# INTS10 (Integrator complex subunit 10), Homo sapiens (entries 1 to 173 of 347)

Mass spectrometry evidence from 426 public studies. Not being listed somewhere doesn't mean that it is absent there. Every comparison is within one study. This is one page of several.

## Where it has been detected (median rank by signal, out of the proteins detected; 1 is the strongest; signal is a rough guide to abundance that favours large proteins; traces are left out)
tumor pericytes — no. 750 of 5600 (1 study)
iPSC-derived midbrain progenitor cells — no. 1100 of 6700 (1 study)
Merkel cell carcinoma xenograft tumor (Homo sapiens with Mus musculus) — no. 2200 of 11000 (1 study)
Ewing sarcoma cells — no. 1900 of 7300 (1 study)
MelJuSo cells — no. 1600 of 5000 (2 studies, 670 to 2600)
skeletal muscle fibers — no. 1400 of 3200 (1 study)
endothelial colony forming cells — no. 2300 of 8300 (1 study)
HL-60 cells — no. 1900 of 5700 (3 studies, 1700 to 3900)
1321N1 cells — no. 2800 of 11000 (1 study)
iPSC-derived neuronal cells — no. 2500 of 7600 (1 study)
brain microvascular endothelial cells — no. 2300 of 6300 (2 studies, 1100 to 3400)
D283 Med cells — no. 2800 of 9600 (1 study)
N/TERT-1 keratinocytes — no. 2500 of 6900 (1 study)
HEK293T cells (Homo sapiens with Severe acute respiratory syndrome coronavirus 2) — no. 2200 of 5200 (1 study)
JJN-3 cells — no. 2800 of 8400 (1 study)
MDA-MB-231-LM2 cells — no. 2300 of 5600 (1 study)
HBLAK cells — no. 1500 of 2400 (1 study)
peripheral blood AML blasts — no. 2300 of 5500 (1 study)
SK-BR-3 cells — no. 2300 of 5600 (1 study)
Flp-In T-REx 293 cells — no. 2900 of 8300 (1 study)
U1 cells (Homo sapiens with Human immunodeficiency virus 1) — no. 2600 of 6400 (1 study)
SNU-C5 cells (Homo sapiens with Escherichia coli) — no. 3100 of 9100 (1 study)
KYSE-270 cells — no. 2900 of 8300 (1 study)
TIG-3 cells — no. 2600 of 6700 (1 study)
Calu-3 cells — no. 2800 of 7400 (2 studies, 1500 to 4000)
AML blasts — no. 2500 of 5800 (2 studies, 2300 to 2600)
Ramos cells — no. 2200 of 4600 (2 studies, 690 to 3800)
epidermis — no. 1700 of 2600 (1 study)
KBM-7 cells — no. 2900 of 7500 (1 study)
U-937 cells — no. 2700 of 6400 (3 studies, 2600 to 4000)
KM12 cells — no. 2700 of 6700 (1 study)
TEX cells — no. 2700 of 6800 (1 study)
SNU-C5 cells — no. 3000 of 8000 (1 study)
colorectal cancer organoids — no. 2700 of 6300 (2 studies, 2400 to 3000)
cervical squamous cell carcinoma cells — no. 2700 of 6300 (1 study)
NCI-H929 cells — no. 3200 of 8500 (1 study)
patient-derived glioblastoma cells — no. 2200 of 4100 (1 study)
iPSC-derived neural cells — no. 3100 of 8300 (1 study)
RH36 cells — no. 2300 of 4300 (1 study)
brain endothelial cells — no. 3200 of 8500 (1 study)
BT-474 cells — no. 2700 of 5800 (4 studies, 1600 to 4200)
Ishikawa cells — no. 2900 of 6800 (1 study)
aortic endothelial cells — no. 3300 of 8600 (1 study)
skin tumor — no. 2900 of 6500 (1 study)
peripheral blood leukemia cells — no. 2700 of 5600 (3 studies, 2300 to 2900)
melanoma cells — no. 3100 of 7400 (1 study)
HT-1080 cells — no. 3300 of 8500 (2 studies, 3200 to 3400)
CD4+ T cells — no. 3200 of 7700 (2 studies, 2100 to 4300)
LS180 cells — no. 3800 of 11000 (1 study)
BE(2)-C cells — no. 3100 of 7400 (1 study)
cultured breast cell line — no. 3100 of 6900 (1 study)
Hs 578T cells — no. 2700 of 5500 (1 study)
neural progenitor cells — no. 3200 of 7500 (2 studies, 2600 to 3800)
neural stem cells — no. 3400 of 8400 (2 studies, 3300 to 3400)
urinary bladder — no. 2500 of 4600 (1 study)
kidney endothelial cells — no. 3400 of 8500 (1 study)
LP-1 cells — no. 3400 of 8100 (1 study)
MCF-7 cells — no. 3200 of 7200 (13 studies, middle half 2400 to 3900)
BT-549 cells — no. 3100 of 7000 (3 studies, 2500 to 4400)
LM2 cells — no. 3200 of 7400 (1 study)
NT2-D1 cells — no. 2600 of 4800 (1 study)
iPSC-derived neurons — no. 3400 of 8100 (3 studies, 3400 to 5500)
lung endothelial cells — no. 3500 of 8500 (1 study)
MEG-01 cells — no. 3200 of 7400 (1 study)
COR-L24 cells — no. 3500 of 8500 (1 study)
induced neurons — no. 3300 of 7600 (3 studies, 860 to 4100)
cardiac endothelial cells — no. 3500 of 8400 (1 study)
T47D cells — no. 2900 of 5600 (3 studies, 1800 to 4400)
TT cells — no. 3400 of 8100 (1 study)
Burkitt lymphoma tumor — no. 2700 of 4900 (1 study)
low-grade serous ovarian cancer cells — no. 2200 of 3400 (1 study)
iPSC-derived cardiomyocytes — no. 3500 of 8500 (2 studies, 3500 to 3600)
medulloblastoma tumor — no. 3500 of 8300 (1 study)
blood outgrowth endothelial cells — no. 3500 of 8300 (1 study)
liver endothelial cells — no. 3500 of 8400 (1 study)
SW1463 cells — no. 3600 of 8600 (1 study)
Flp-In 293 cells — no. 3400 of 7700 (1 study)
T24 cells — no. 3400 of 7700 (2 studies, 2500 to 4300)
SU.86.86 cells — no. 3400 of 7900 (1 study)
NCI-H1568 cells — no. 3300 of 7200 (1 study)
A2780 cells — no. 3400 of 7600 (2 studies, 2700 to 4000)
HLE-B3 cells — no. 2600 of 4600 (1 study)
PEO1 cells — no. 3100 of 6300 (1 study)
NALM-6 cells — no. 3500 of 8100 (1 study)
lentoid bodies — no. 3600 of 8700 (1 study)
lymphoma cell lines — no. 3700 of 9100 (1 study)
MDA-MB-231 cells — no. 3100 of 6100 (10 studies, middle half 2700 to 4600)
PSN1 cells — no. 3700 of 8900 (1 study)
LS1034 cells — no. 3500 of 7900 (1 study)
NCI-H660 cells — no. 3900 of 9500 (1 study)
SW480 cells — no. 3300 of 6900 (7 studies, 2200 to 4200)
MIA PaCa-2 cells — no. 3200 of 6500 (6 studies, 2500 to 3700)
ovarian clear cell carcinoma cells — no. 3100 of 6100 (1 study)
SK-N-BE(2) cells (Homo sapiens with Human alphaherpesvirus 3) — no. 3000 of 5600 (1 study)
Hep3B2.1-7 cells — no. 3300 of 6600 (1 study)
peripheral blood mononuclear cells — no. 3100 of 5900 (3 studies, 1900 to 3600)
mesenchymal stem cells — no. 3200 of 6300 (1 study)
SK-N-BE(2) cells — no. 3300 of 6600 (2 studies, 3000 to 3600)
memory T cells — no. 3000 of 5500 (1 study)
stem cell-derived cerebral organoids — no. 3100 of 5600 (1 study)
NCI-H2030 cells — no. 3300 of 6200 (1 study)
A549 cells (Homo sapiens with Simian adenovirus Y25 with Severe acute respiratory syndrome coronavirus 2) — no. 3300 of 6400 (1 study)
T-ALL cells — no. 3600 of 7500 (1 study)
A673 cells — no. 3300 of 6300 (1 study)
Jurkat cells — no. 3500 of 7100 (10 studies, middle half 3200 to 3700)
Ewing sarcoma xenograft tumors (Homo sapiens with Mus musculus) — no. 3100 of 5600 (1 study)
RD cells — no. 3700 of 7700 (2 studies, 3200 to 4200)
trophectoderm-like cells — no. 3900 of 8600 (1 study)
breast tumor — no. 3200 of 5700 (2 studies, 2800 to 3500)
HCT116 cells — no. 3400 of 6700 (17 studies, middle half 2800 to 3800)
pericytes — no. 3400 of 6500 (1 study)
medulloblastoma — no. 3700 of 7700 (2 studies, 3500 to 3900)
MEL202 R625G-DEG cells — no. 3800 of 7900 (1 study)
SH-SY5Y cells — no. 3700 of 7500 (11 studies, middle half 3300 to 4300)
VCaP cells — no. 3400 of 6300 (2 studies, 3100 to 3600)
mobilized peripheral blood CD34+ cells — no. 3900 of 8300 (1 study)
BT-20 cells — no. 3800 of 8100 (1 study)
HUVEC — no. 4000 of 8900 (2 studies, 2900 to 5100)
WaGa cells (Homo sapiens with Merkel cell polyomavirus) — no. 2800 of 4200 (1 study)
naive T cells — no. 3200 of 5400 (1 study)
OCI-Ly1 cells — no. 3800 of 7900 (1 study)
H460 cells — no. 3500 of 6500 (1 study)
hepatocytes — no. 2900 of 4500 (1 study)
OPM-2 cells — no. 3900 of 8100 (1 study)
22Rv1 cells — no. 3500 of 6300 (4 studies, 3300 to 4100)
HEK293 Flp-In cells — no. 4000 of 8400 (1 study)
granulosa cells — no. 3300 of 5700 (1 study)
1BR3-hTERT cells — no. 3700 of 7400 (1 study)
U2OS cells — no. 3700 of 7000 (10 studies, middle half 3300 to 4100)
MOLM-13 cells — no. 3800 of 7600 (2 studies, 3500 to 4100)
SW620 cells — no. 3600 of 6800 (3 studies, 3500 to 3700)
Huh7 cells (Homo sapiens with SARS coronavirus) — no. 3500 of 6500 (1 study)
blood neutrophils — no. 3100 of 5000 (1 study)
iPSC-derived cardiac cells — no. 3600 of 6800 (1 study)
LNCaP cells — no. 3500 of 6400 (4 studies, 3200 to 3900)
induced pluripotent stem cells — no. 3900 of 7900 (10 studies, middle half 3700 to 4300)
T cells — no. 3200 of 5100 (3 studies, 2700 to 3400)
adrenal gland — no. 3700 of 6900 (2 studies, 2800 to 4600)
MM.1S cells — no. 3700 of 6900 (4 studies, 3200 to 3800)
kidney — no. 3600 of 6400 (1 study)
MCF10A cells — no. 3800 of 7200 (5 studies, 2000 to 4800)
pancreatic islets — no. 3400 of 5800 (2 studies, 3000 to 3800)
Huh7 cells (Homo sapiens with MERS coronavirus) — no. 3700 of 6900 (1 study)
embryonic stem cells — no. 4000 of 8000 (4 studies, 2400 to 4700)
Caco-2 cells — no. 3800 of 7100 (2 studies, 3200 to 4400)
K562 cells — no. 3700 of 7000 (13 studies, middle half 3200 to 3900)
glioma stem cells — no. 4100 of 8500 (2 studies, 3600 to 4600)
KCNR cells — no. 4200 of 8700 (1 study)
A549 cells (Homo sapiens with Influenza A virus) — no. 4200 of 8800 (2 studies, 4100 to 4300)
SUM159PT cells — no. 3500 of 6000 (4 studies, 1800 to 5000)
dermal microvascular endothelial cells — no. 3700 of 6700 (2 studies, 3500 to 3800)
THP-1 macrophages — no. 3400 of 5600 (3 studies, 1600 to 4400)
vertebra — no. 3400 of 5700 (1 study)
PC-3 cells — no. 3900 of 7500 (4 studies, 3300 to 4600)
exocrine pancreas — no. 3700 of 6700 (1 study)
OV81.2 cells — no. 3800 of 7200 (1 study)
A549-hACE2 cells (Homo sapiens with Severe acute respiratory syndrome coronavirus 2) — no. 3700 of 6700 (1 study)
NB1 cells — no. 4100 of 8300 (2 studies)
A549-hACE2 cells — no. 3700 of 6700 (1 study)
AML cells — no. 3500 of 5800 (2 studies, 3000 to 3900)
OV231 cells — no. 3900 of 7200 (1 study)
DLD-1 cells — no. 4300 of 8900 (3 studies, 4000 to 5600)
leukemic stem/progenitor cells — no. 4000 of 7800 (1 study)
MV4-11 cells — no. 3800 of 7000 (4 studies, 3400 to 4100)
pancreas — no. 3400 of 5400 (2 studies, 2700 to 4100)
SK-MEL-28 cells — no. 4800 of 11000 (1 study)
A375 cells — no. 3700 of 6200 (7 studies, 2800 to 3900)
HEK293T cells — no. 4000 of 7600 (13 studies, middle half 2800 to 4300)
fibroblasts — no. 4000 of 7200 (2 studies, 3300 to 4600)
LM3 cells — no. 3400 of 5300 (1 study)
HEK293 cells — no. 4000 of 7200 (23 studies, middle half 3800 to 4400)
K029A cells — no. 3700 of 6300 (1 study)
CD4+ CAR-T cells — no. 3400 of 5100 (1 study)